# PE O-39:7

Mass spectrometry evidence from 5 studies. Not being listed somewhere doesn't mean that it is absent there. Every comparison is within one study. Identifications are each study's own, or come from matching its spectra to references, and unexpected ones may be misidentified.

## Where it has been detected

  epididymal adipose tissue (Mus musculus) — 1 study
  cerebral cortex (Mus musculus) — 1 study
  liver (Mus musculus) — 1 study
  skeletal muscle (Mus musculus) — 1 study
  heart (Mus musculus) — 1 study
  blood serum (Rattus norvegicus) — 1 study
  gastrocnemius muscle (Rattus norvegicus) — 1 study
  heart (Rattus norvegicus) — 1 study

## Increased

  femoral muscle of male C57BL/6J mice; aged (112 weeks) vs young (8 weeks): 1.7× (n=5)